## C1QTNF3 Complement C1q tumor necrosis factor-related protein 3, Homo sapiens [Q9BXJ4]

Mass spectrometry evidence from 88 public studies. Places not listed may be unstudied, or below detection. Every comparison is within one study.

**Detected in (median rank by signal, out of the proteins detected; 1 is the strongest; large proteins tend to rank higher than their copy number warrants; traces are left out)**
• pancreatic β-like cell spheroids; no. 300 of 2400 (1 study)
• NP/inner annulus fibrosus; no. 230 of 990 (1 study)
• aqueous humor; no. 330 of 740 (4 studies, 250 to 410)
• cerebrospinal fluid; no. 460 of 1000 (13 studies, middle half 350 to 610)
• vitreous humor; no. 410 of 640 (1 study)
• blood plasma; no. 580 of 930 (3 studies, 440 to 780)
• saliva; no. 610 of 900 (1 study)
• WI-38 cells; no. 1000 of 2500 (1 study)
• meninges; no. 1200 of 3100 (1 study)
• saliva (microbial community with Homo sapiens); no. 740 of 1100 (1 study)
• dermal fibroblasts; no. 2100 of 5800 (2 studies)
• WM239A cells; no. 2500 of 7200 (1 study)
• carotid atherosclerotic plaque; no. 2300 of 4400 (1 study)
• epidermis of skin equivalent; no. 2100 of 3700 (1 study)
• 3D bone model; no. 2100 of 3300 (1 study)
• thoracic aorta; no. 3100 of 6800 (1 study)
• hepatocyte spheroids; no. 2300 of 3700 (1 study)
• HFF-1 cells; no. 2400 of 4000 (1 study)
• Merkel cell carcinoma xenograft tumor (Homo sapiens with Mus musculus); no. 4100 of 11000 (1 study)
• skin; no. 2800 of 5200 (1 study)
• endothelial cells; no. 2600 of 4300 (1 study)
• articular chondrocytes; no. 3600 of 7200 (1 study)
• CD4+CCR6+ T cells; no. 3300 of 5000 (1 study)
• umbilical vein endothelial cells; no. 3800 of 6500 (1 study)
• HepG2 cells; no. 4300 of 8200 (2 studies, 3700 to 4800)
• dermal lymphatic endothelial cells; no. 3200 of 4600 (1 study)
• liver spheroids; no. 3600 of 5900 (1 study)
• synovial membrane; no. 4100 of 7000 (1 study)
• breast; no. 4600 of 7300 (1 study)
• HCT116 cells; no. 5200 of 9000 (1 study)
• placenta barrier model; no. 4800 of 7000 (1 study)
• A375 cells; no. 5500 of 9000 (1 study)

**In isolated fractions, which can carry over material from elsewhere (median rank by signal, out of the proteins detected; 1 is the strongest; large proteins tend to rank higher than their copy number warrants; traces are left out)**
• palmar fascia, decellularized extracellular matrix; no. 72 of 430 (1 study)
• MCF-7 cells, extracellular vesicles; no. 200 of 1500 (2 studies, 57 to 340)
• cerebrospinal fluid, extracellular vesicles; no. 200 of 1300 (1 study)
• T24 cells, extracellular matrix; no. 190 of 880 (1 study)
• blood plasma, extracellular vesicles; no. 200 of 930 (1 study)
• ASC52telo cells, extracellular vesicles; no. 460 of 3700 (1 study)
• C91/PL cells, virions (Homo sapiens with Human T-lymphotropic virus 1); no. 350 of 2100 (1 study)
• cerebrospinal fluid, bead-enriched fraction; no. 340 of 1500 (1 study)
• brain microvascular endothelial cells, extracellular vesicles; no. 400 of 1500 (1 study)
• blood plasma, depleted of abundant proteins; no. 650 of 3900 (2 studies, 380 to 920)
• ARPE-19 cells, extracellular vesicles; no. 480 of 1700 (1 study)
• MDA-MB-231 cells, extracellular vesicles; no. 520 of 1800 (1 study)
• SW480 cells, culture medium; no. 1000 of 5100 (1 study)

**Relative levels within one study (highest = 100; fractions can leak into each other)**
• SNU-387 cells 100, SNU-182 cells 57, Huh7 cells 48, HepG2 cells 46, down to HLF cells 10
• SNU-387 cells 100, PH5CH-LTm cells 68, PH5CM-LTb1 cells 60, SNU-182 cells 58, down to HLF cells 10
• fractions of MDA-MB-231 cells: small extracellular vesicles 100, large extracellular vesicles 60, motile vesicles 36

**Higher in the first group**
• extracellular vesicles isolated from human amniotic fluid; term vs second trimester gestation: 3.3× (n=6)
• primary human brain astrocytes cultured from healthy cortical tissue; SARS-CoV-2 infection vs mock: 1.3× (n=3)
• primary human brain astrocytes cultured from healthy cortical tissue; HIV-1 and SARS-CoV-2 co-infection vs mock: 2× (n=3)
• primary human coronary artery endothelial cells cultured for 7 days; 1% O2 vs 20% O2 for 7 days: 1.5× (n=5)
• human EW-22 Ewing sarcoma cells with doxycycline-inducible EWSR1-FLI1 shRNA; doxycycline-induced EWSR1-FLI1 knockdown vs untreated: 2.5× (n=3)
• human EW-7 Ewing sarcoma cells with doxycycline-inducible EWSR1-FLI1 shRNA; doxycycline-induced EWSR1-FLI1 knockdown vs untreated: 3× (n=3)
• human Huh7 hepatoma cells; 10 mM FAC with copper vs untreated: 1.7× (n=4)
• early-stage non-small cell lung cancer tumours; squamous cell carcinoma vs adenocarcinoma: 1.4× (n=32)
• human high-grade serous ovarian cancer cells; BCL2 inhibitor (72 h) vs DMSO: 2.3× (n=3)
• human PANC-1 pancreatic cancer cells; RMC-7977 (168 h) vs DMSO: 1.7× (n=3)
• human POE Ewing sarcoma cells with doxycycline-inducible EWSR1-FLI1 shRNA; doxycycline-induced EWSR1-FLI1 knockdown vs untreated: 3.1× (n=3)
• human SW620 colorectal adenocarcinoma cells; Pladienolide B (1.5 nM, 48 h) vs untreated: 1.7× (n=3)
• human WI-38 fibroblast cells; aging vs control: 2.1×

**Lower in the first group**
• high-abundance-protein-depleted serum from adult humans; COVID-19 patients vs healthy controls: 1.8× (n=7)
• cerebrospinal fluid from human patients; subarachnoid hemorrhage vs control: 1.6× (n=4)
• human induced pluripotent stem cells 201B7 vs human dermal fibroblasts HDF1388 in culture; iPSC 201B7 vs parental dermal fibroblasts: quantified only in Fibroblasts (n=3)
• serum-free culture medium of human MDA-MB-231 breast cancer cells; palbociclib (7 days) vs DMSO: 1.6× (n=3)
• human SH-SY5Y neuroblastoma cells; FT671 vs DMSO, undifferentiated: 2× (n=3)
• culture supernatant of human THP-1 cells; TNF plus cycloheximide (24 h) vs before treatment: 3.2× (n=4)
• human UM-Chor1 chordoma cells expressing Cas9; TBXT-inhibiting DARPin D4 vs control DARPin E3_5, both with non-targeting sgRNA: 4.1× (n=3)
• human UM-Chor1 chordoma cells expressing Cas9; TBXT-inhibiting DARPin D4 vs control DARPin E3_5, both with IGFBP3 knockout: 3.9× (n=3)
• tissue-engineered human veins; reconditioning with whole blood vs decellularized: 1.4× (n=15)

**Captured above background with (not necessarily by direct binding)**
• human cerebrospinal fluid peptides in the flow-through of mixed-mode anion exchange glycopeptide enrichment; nanoparticle set A enrichment vs no nanoparticles: 11× (n=2)
• His-tag pull-downs from cultured human cells; His-VAPA pull-down vs His-GFP alone: 2.3× (n=4)
• StcE E447D mucin pull-downs from human SK-BR-3 breast cancer cell lysate vs human SK-BR-3 breast cancer cell lysate; StcE E447D pull-down vs unenriched lysate: 110× (n=3)

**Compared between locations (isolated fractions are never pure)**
• extracellular vesicles from human MDA-MB-231 breast cancer cells; MoVes vs small EVs: 2.7× lower (n=3)
• Homo sapiens; subacromial bursa vs supraspinatus tendon: 2.7× lower (n=7)